DNA replication regulator DPB11 (DPB11), Saccharomyces cerevisiae

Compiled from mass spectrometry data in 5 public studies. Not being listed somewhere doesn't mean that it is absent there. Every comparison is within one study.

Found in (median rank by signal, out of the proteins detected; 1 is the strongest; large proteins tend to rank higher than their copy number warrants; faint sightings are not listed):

cultured cells: rank 2600 of 4100 (3 studies, 1800 to 2600)

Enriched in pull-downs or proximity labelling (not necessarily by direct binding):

anti-GFP pull-downs from Saccharomyces cerevisiae cells | GFP-Psf2 pull-down vs untagged control, S phase | 94-fold (n=3)

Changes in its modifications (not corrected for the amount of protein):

S631 phosphorylation (P47027): Saccharomyces cerevisiae wild-type cells grown in synthetic dextrose complete medium | nitrogen starvation vs exponential growth, wild type | 3.1-fold lower (n=6)
S662 phosphorylation (P47027): Saccharomyces cerevisiae wild-type cells grown in synthetic dextrose complete medium | nitrogen starvation vs exponential growth, wild type | 1.8-fold lower (n=6)